# Rattus norvegicus Yy2 – Transcription factor YY2 [P0C6P6]

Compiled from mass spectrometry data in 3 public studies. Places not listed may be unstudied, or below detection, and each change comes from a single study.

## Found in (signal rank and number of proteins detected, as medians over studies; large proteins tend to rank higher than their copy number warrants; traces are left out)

  astrocytes: no. 2100 of 3700 (1 study)
  INS-1 832/13 cells: no. 2100 of 3200 (1 study)

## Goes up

  Torin1 vs untreated, Tex264 knockout, in rat RCS chondrosarcoma cells: 1.5× (n=4)